## PA4513 (Probable oxidoreductase), Pseudomonas aeruginosa [Q9HVQ8]

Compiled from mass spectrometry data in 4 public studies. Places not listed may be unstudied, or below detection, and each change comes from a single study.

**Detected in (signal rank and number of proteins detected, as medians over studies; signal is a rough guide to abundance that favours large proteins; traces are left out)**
* cultured cells (Pseudomonas aeruginosa with Pseudomonas phage WCHPA-P1)	no. 1800 of 3400 (1 study)
* cultured cells	no. 2100 of 4000 (2 studies, 1900 to 2200)

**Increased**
* Pseudomonas aeruginosa clinical isolate LESB58 grown in cation-adjusted Mueller-Hinton broth; carbenicillin (4 h) vs untreated 4 h control: 3.2x (n=4)